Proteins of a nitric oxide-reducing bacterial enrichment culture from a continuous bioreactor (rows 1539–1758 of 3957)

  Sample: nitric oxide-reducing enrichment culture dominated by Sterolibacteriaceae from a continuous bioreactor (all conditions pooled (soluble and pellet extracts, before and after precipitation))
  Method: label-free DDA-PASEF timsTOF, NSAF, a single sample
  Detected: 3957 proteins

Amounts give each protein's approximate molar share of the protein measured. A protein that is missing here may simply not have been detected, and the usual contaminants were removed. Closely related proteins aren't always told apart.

N-acetyl sugar amidotransferase [bin1] (OHM77_10465): 0.012%; PAS domain S-box protein [bin1] (OHM77_04425): 0.012%; ATP-dependent chaperone ClpB [bin6] (OEL86_02430): 0.012%; efflux transporter outer membrane subunit [bin1] (OHM77_08110): 0.012%; phosphoenolpyruvate--protein phosphotransferase [bin1] (OHM77_08300): 0.012%; murein transglycosylase A [bin1] (OHM77_10765): 0.012%; glycosyltransferase family 2 protein [bin1] (OHM77_12595): 0.012%; glutamate racemase [bin1] (OHM77_06650): 0.012%; dephospho-CoA kinase [bin1] (OHM77_10670): 0.012%; 16S rRNA (uracil(1498)-N(3))-methyltransferase [bin1] (OHM77_06560): 0.012%; cold shock domain-containing protein [bin3] (OEL83_19395): 0.012%; ribonuclease P protein component [bin1] (OHM77_09230): 0.012%; selenosugar synthase SenB [bin1] (OHM77_03415): 0.012%; peptide-methionine (R)-S-oxide reductase MsrB [bin1] (OHM77_02265): 0.012%; recombinase RecA [bin7] (OEL49_10850): 0.012%; 50S ribosomal protein L4 [bin3] (OEL83_19610): 0.012%; diguanylate cyclase [bin1] (OHM77_01430): 0.012%; ATP-dependent Clp endopeptidase proteolytic subunit ClpP [bin6] (OEL86_02320): 0.012%; Rid family detoxifying hydrolase [bin1] (OHM77_11230): 0.012%; Restriction endonuclease (OHM77_08320): 0.012%; DUF4198 domain-containing protein [bin1] (OHM77_08655): 0.012%; TlpA family protein disulfide reductase [bin1] (OHM77_08845): 0.012%; class I SAM-dependent methyltransferase [bin1] (OHM77_08275): 0.012%; peptide chain release factor 1 [bin1] (OHM77_06310): 0.012%; NAD-dependent epimerase/dehydratase family protein [bin1] (OHM77_10585): 0.012%; type II secretion system F family protein [bin1] (OHM77_00365): 0.012%; CDF family Co(II)/Ni(II) efflux transporter DmeF [bin1] (OHM77_04770): 0.012%; cytochrome-c oxidase, cbb3-type subunit II [bin2] (OEL20_09215): 0.012%; cytochrome-c oxidase, cbb3-type subunit II [bin6] (OEL86_17875): 0.012%.
glycosyltransferase family 4 protein [bin1] (OHM77_10235): 0.012%; glycine/sarcosine/betaine reductase complex selenoprotein A [bin4] (OEL90_14920): 0.012%; response regulator [bin3] (OEL83_01335): 0.012%; ubiquinone biosynthesis regulatory protein kinase UbiB [bin1] (OHM77_09950): 0.012%; sigma-54 dependent transcriptional regulator [bin1] (OHM77_08945): 0.012%; hypoxanthine-guanine phosphoribosyltransferase [bin1] (OHM77_01785): 0.012%; DNA polymerase III subunit delta' [bin1] (OHM77_03195): 0.012%; ATP-dependent chaperone ClpB [bin2] (OEL20_03605): 0.012%; GMP/IMP nucleotidase [bin1] (OHM77_09645): 0.012%; phosphomethylpyrimidine synthase ThiC [bin6] (OEL86_06110): 0.012%; aminoacyl-tRNA hydrolase [bin1] (OHM77_08505): 0.012%; alanine dehydrogenase [bin1] (OHM77_01415): 0.012%; threonine--tRNA ligase [bin1] (OHM77_13450): 0.012%; chemotaxis protein CheA [bin6] (OEL86_13360): 0.012%; ATP-dependent zinc metalloprotease FtsH [bin5] (OEL88_05745): 0.012%; autotransporter outer membrane beta-barrel domain-containing protein [bin5] (OEL88_04995): 0.012%; 4Fe-4S ferredoxin [bin3] (OEL83_16560): 0.012%; 30S ribosomal protein S2 [bin3] (OEL83_19755): 0.012%; tRNA adenosine(34) deaminase TadA [bin1] (OHM77_03170): 0.012%; flagellar biosynthesis anti-sigma factor FlgM [bin1] (OHM77_05630): 0.012%; 50S ribosomal protein L3 [bin5] (OEL88_00610): 0.011%; flagellar protein FliT [bin1] (OHM77_05455): 0.011%; glycine cleavage system aminomethyltransferase GcvT [bin4] (OEL90_02150): 0.011%; class I SAM-dependent methyltransferase [bin1] (OHM77_10510): 0.011%; molybdopterin synthase catalytic subunit MoaE [bin1] (OHM77_01750): 0.011%; electron transport complex subunit RsxB [bin1] (OHM77_01405): 0.011%; DNA-directed RNA polymerase subunit beta' [bin3] (OEL83_19575): 0.011%; YgiQ family radical SAM protein [bin1] (OHM77_05130): 0.011%; type II toxin-antitoxin system RelE/ParE family toxin [bin1] (OHM77_10730): 0.011%.
cytochrome c oxidase accessory protein CcoG [bin1] (OHM77_12985): 0.011%; presqualene diphosphate synthase HpnD [bin1] (OHM77_03520): 0.011%; acetyl-CoA carboxylase biotin carboxylase subunit [bin5] (OEL88_01955): 0.011%; NADPH-dependent glutamate synthase [bin3] (OEL83_00570): 0.011%; exonuclease domain-containing protein [bin1] (OHM77_01710): 0.011%; (Fe-S)-binding protein [bin6] (OEL86_03890): 0.011%; type II toxin-antitoxin system PemK/MazF family toxin [bin1] (OHM77_06495): 0.011%; ATP phosphoribosyltransferase regulatory subunit [under95] (OHM77_03910): 0.011%; DUF2802 domain-containing protein [bin1] (OHM77_11220): 0.011%; 30S ribosomal protein S4 [bin3] (OEL83_19735): 0.011%; PstS family phosphate ABC transporter substrate-binding protein [bin5] (OEL88_05480): 0.011%; aminomethyl-transferring glycine dehydrogenase subunit GcvPB [bin4] (OEL90_02165): 0.011%; pyruvate, phosphate dikinase [bin2] (OEL20_16975): 0.011%; 5-(carboxyamino)imidazole ribonucleotide mutase [bin1] (OHM77_06610): 0.011%; DUF3368 domain-containing protein [bin1] (OHM77_08140): 0.011%; amidase [bin1] (OHM77_10470): 0.011%; Lipopolysaccharide heptosyltransferase family protein (OHM77_10255): 0.011%; methyl-accepting chemotaxis protein [bin5] (OEL88_05835): 0.011%; 4Fe-4S dicluster domain-containing protein [bin2] (OEL20_04085): 0.011%; heme biosynthesis protein HemY [bin1] (OHM77_06375): 0.011%; 30S ribosomal protein S7 [bin4] (OEL90_14685): 0.011%; 23S rRNA (pseudouridine(1915)-N(3))-methyltransferase RlmH [bin1] (OHM77_08055): 0.011%; aminomethyl-transferring glycine dehydrogenase subunit GcvPA [bin4] (OEL90_02160): 0.011%; transcription termination factor NusA [bin5] (OEL88_10610): 0.011%; 3-deoxy-7-phosphoheptulonate synthase [bin6] (OEL86_17010): 0.011%; bifunctional 3,4-dihydroxy-2-butanone-4-phosphate synthase/GTP cyclohydrolase II [bin6] (OEL86_18385): 0.011%; Carboxypeptidase regulatory-like domain-containing protein (OHM77_02025): 0.011%; phosphoenolpyruvate carboxykinase (GTP) [bin3] (OEL83_19425): 0.011%; glycosyltransferase [bin1] (OHM77_10535): 0.011%.
patatin-like phospholipase family protein [bin1] (OHM77_11790): 0.011%; PstS family phosphate ABC transporter substrate-binding protein [bin7] (OEL49_00410): 0.011%; NADH-quinone oxidoreductase subunit D [bin5] (OEL88_05425): 0.011%; threonine ammonia-lyase, biosynthetic [bin1] (OHM77_09400): 0.011%; flagellar brake protein [bin1] (OHM77_05470): 0.011%; C1 family peptidase [bin1] (OHM77_02050): 0.011%; serine hydroxymethyltransferase [bin4] (OEL90_13060): 0.011%; glycosyltransferase family 2 protein [bin1] (OHM77_10410): 0.011%; M48 family metalloprotease [bin1] (OHM77_12490): 0.011%; Asp-tRNA(Asn)/Glu-tRNA(Gln) amidotransferase subunit GatC [bin1] (OHM77_09590): 0.011%; outer membrane protein assembly factor BamC [bin5] (OEL88_15030): 0.011%; AAA family ATPase [bin1] (OHM77_13530): 0.011%; ATP-dependent Clp protease adapter ClpS [bin1] (OHM77_05085): 0.011%; EAL domain-containing protein [bin1] (OHM77_09370): 0.011%; methylenetetrahydrofolate reductase (OHM77_11335): 0.011%; 1,4-dihydroxy-2-naphthoyl-CoA synthase [bin1] (OHM77_11265): 0.011%; methyl-accepting chemotaxis protein [bin5] (OEL88_13820): 0.011%; RIP metalloprotease RseP [bin1] (OHM77_02630): 0.011%; bifunctional methylenetetrahydrofolate dehydrogenase/methenyltetrahydrofolate cyclohydrolase FolD [bin2] (OEL20_01740): 0.011%; flagellar filament capping protein FliD [bin1] (OHM77_05445): 0.011%; Fe(3+) ABC transporter substrate-binding protein [bin1] (OHM77_04560): 0.011%; preprotein translocase subunit YajC [bin3] (OEL83_08750): 0.011%; cation acetate symporter [bin6] (OEL86_07255): 0.011%; CbiX/SirB N-terminal domain-containing protein [bin1] (OHM77_11865): 0.011%; DUF354 domain-containing protein [bin1] (OHM77_02200): 0.011%; 23S rRNA (uracil(1939)-C(5))-methyltransferase RlmD [bin1] (OHM77_13555): 0.011%; phosphoribosylaminoimidazolesuccinocarboxamide synthase [bin5] (OEL88_14575): 0.011%; chemotaxis protein CheW [bin1] (OHM77_07910): 0.011%; 50S ribosomal protein L35 [bin3] (OEL83_09970): 0.011%.
universal stress protein [bin3] (OEL83_08155): 0.011%; amidohydrolase family protein [bin4] (OEL90_13595): 0.011%; Restriction endonuclease (OHM77_01390): 0.011%; glutamine--tRNA ligase/YqeY domain fusion protein [bin1] (OHM77_12135): 0.011%; TlpA family protein disulfide reductase [bin1] (OHM77_13085): 0.011%; c-type cytochrome [bin2] (OEL20_06770): 0.011%; ATP synthase F1 subunit delta [bin4] (OEL90_13990): 0.011%; efflux RND transporter permease subunit [bin1] (OHM77_11885): 0.011%; 30S ribosomal protein S13 [bin4] (OEL90_12570): 0.011%; AsnC family transcriptional regulator [bin1] (OHM77_06105): 0.011%; TonB-dependent receptor [bin1] (OHM77_08630): 0.011%; beta-ketoacyl-ACP synthase II [bin6] (OEL86_01110): 0.011%; polyphosphate:AMP phosphotransferase [bin5] (OEL88_14680): 0.011%; Phosphoglycerate mutase (OHM77_04605): 0.011%; adenylate/guanylate cyclase domain-containing protein [bin1] (OHM77_12370): 0.011%; shikimate dehydrogenase [bin1] (OHM77_07865): 0.011%; cysteine desulfurase [bin1] (OHM77_04145): 0.011%; polyprenyl synthetase family protein [bin1] (OHM77_12730): 0.011%; hypothetical protein [bin3] (OEL83_06510): 0.011%; DNA-directed RNA polymerase subunit beta' [bin8] (OEL53_12025): 0.011%; Porin (OHM77_02465): 0.011%; 30S ribosomal protein S6 [bin3] (OEL83_12155): 0.011%; aspartate carbamoyltransferase catalytic subunit [bin7] (OEL49_14820): 0.011%; dihydroneopterin triphosphate diphosphatase [bin1] (OHM77_11025): 0.011%; protein translocase subunit SecD [bin6] (OEL86_08375): 0.011%; glutamyl-tRNA reductase [bin1] (OHM77_06305): 0.011%; methylenetetrahydrofolate reductase [bin3] (OEL83_18485): 0.01%; sulfurtransferase TusA family protein [bin1] (OHM77_03550): 0.01%; ATP-dependent Clp protease ATP-binding subunit ClpX [bin6] (OEL86_02315): 0.01%.
ATP-dependent Clp protease ATP-binding subunit ClpX [bin2] (OEL20_03475): 0.01%; molybdopterin oxidoreductase family protein [bin1] (OHM77_12545): 0.01%; 4Fe-4S dicluster domain-containing protein [bin8] (OEL53_01155): 0.01%; phenylphosphate carboxylase subunit delta [bin1] (OHM77_12105): 0.01%; pilus (MSHA type) biogenesis protein MshL [bin1] (OHM77_06820): 0.01%; trigger factor [bin2] (OEL20_03485): 0.01%; energy transducer TonB [bin1] (OHM77_03455): 0.01%; prepilin-type N-terminal cleavage/methylation domain-containing protein [bin1] (OHM77_10965): 0.01%; nucleotide exchange factor GrpE [bin1] (OHM77_05240): 0.01%; HAD-IB family hydrolase [bin1] (OHM77_05840): 0.01%; electron transport complex subunit RsxB [bin2] (OEL20_19050): 0.01%; ABC transporter substrate-binding protein [bin1] (OHM77_03465): 0.01%; glutamate-5-semialdehyde dehydrogenase [bin6] (OEL86_05155): 0.01%; ketoacyl-ACP synthase III [bin1] (OHM77_03350): 0.01%; NapH/MauN family ferredoxin-type protein [bin1] (OHM77_06010): 0.01%; phosphoheptose isomerase [bin1] (OHM77_11935): 0.01%; Type II secretion system protein (OHM77_06855): 0.01%; trigger factor [bin5] (OEL88_11620): 0.01%; 50S ribosomal protein L30 [bin4] (OEL90_12610): 0.01%; Uncharacterized protein (OHM77_06430): 0.01%; flagellar export chaperone FliS [bin1] (OHM77_05450): 0.01%; bifunctional 2-polyprenyl-6-hydroxyphenol methylase/3-demethylubiquinol 3-O-methyltransferase UbiG [bin7] (OEL49_04230): 0.01%; hypothetical protein [bin3] (OEL83_05870): 0.01%; lipopolysaccharide heptosyltransferase I [bin1] (OHM77_10310): 0.01%; cell division protein FtsL [bin1] (OHM77_11980): 0.01%; EAL domain-containing protein [bin1] (OHM77_04175): 0.01%; nitrite reductase [bin2] (OEL20_03905): 0.01%; OHM77_11195: 0.01%; zinc-ribbon domain-containing protein [bin1] (OHM77_09145): 0.01%.
chorismate lyase [bin1] (OHM77_06140): 0.01%; 4Fe-4S dicluster domain-containing protein [bin5] (OEL88_05315): 0.01%; Holliday junction branch migration protein RuvA [bin1] (OHM77_11295): 0.01%; type I restriction-modification system subunit M [bin1] (OHM77_00985): 0.01%; EAL domain-containing protein [bin1] (OHM77_13245): 0.01%; primosomal protein N' [bin1] (OHM77_08405): 0.01%; nitrogen regulation protein NR(I) [bin1] (OHM77_10635): 0.01%; polyprenyl diphosphate synthase [bin1] (OHM77_02615): 0.01%; putative lipopolysaccharide heptosyltransferase III [bin1] (OHM77_10215): 0.01%; FAD-dependent oxidoreductase [bin1] (OHM77_12870): 0.01%; pyruvate:ferredoxin (flavodoxin) oxidoreductase [bin3] (OEL83_16865): 0.01%; type II toxin-antitoxin system HicB family antitoxin [bin1] (OHM77_09890): 0.01%; orotidine-5'-phosphate decarboxylase [bin1] (OHM77_12685): 0.01%; pilus assembly protein [bin1] (OHM77_00340): 0.01%; response regulator [bin6] (OEL86_03650): 0.01%; uroporphyrinogen decarboxylase [bin1] (OHM77_08400): 0.01%; methionine biosynthesis protein MetW [bin1] (OHM77_08445): 0.01%; (Fe-S)-binding protein [bin3] (OEL83_06600): 0.01%; type I secretion system permease/ATPase [bin1] (OHM77_05975): 0.01%; type II toxin-antitoxin system HicA family toxin [bin1] (OHM77_11355): 0.01%; glutamate--cysteine ligase [bin1] (OHM77_08280): 0.01%; protein-disulfide reductase DsbD [bin1] (OHM77_09840): 0.01%; sigma-54-dependent Fis family transcriptional regulator [bin1] (OHM77_10210): 0.01%; hydrogenase iron-sulfur subunit [bin2] (OEL20_08845): 0.01%; TolC family outer membrane protein [bin3] (OEL83_20120): 0.01%; histidinol dehydrogenase [bin1] (OHM77_06755): 0.01%; cobalamin-dependent protein [bin1] (OHM77_05310): 0.01%; lipid A export permease/ATP-binding protein MsbA [bin1] (OHM77_10225): 0.01%; ABC transporter ATP-binding protein [bin1] (OHM77_09940): 0.01%.
Uncharacterized protein (OHM77_00120): 0.01%; serine/threonine-protein kinase [bin1] (OHM77_06330): 0.0099%; protein translocase subunit SecD [bin5] (OEL88_07210): 0.0099%; 50S ribosomal protein L3 [bin7] (OEL49_13625): 0.0099%; hypothetical protein [bin3] (OEL83_12525): 0.0099%; translation initiation factor IF-2 [bin7] (OEL49_11795): 0.0099%; Uncharacterized protein (OHM77_01530): 0.0099%; thioredoxin domain-containing protein [bin3] (OEL83_17860): 0.0099%; respiratory nitrate reductase subunit gamma [bin1] (OHM77_04485): 0.0099%; ABC transporter substrate-binding protein [bin3] (OEL83_17690): 0.0098%; flagellar motor protein MotD [bin1] (OHM77_05640): 0.0098%; DNA damage-inducible protein D [bin1] (OHM77_00080): 0.0098%; DNA damage-inducible protein D [bin1] (OHM77_13700): 0.0098%; YhdP family protein [bin1] (OHM77_12205): 0.0098%; hypothetical protein [bin6] (OEL86_15425): 0.0098%; uracil-DNA glycosylase [bin1] (OHM77_03240): 0.0098%; glycogen synthase GlgA [bin1] (OHM77_07435): 0.0098%.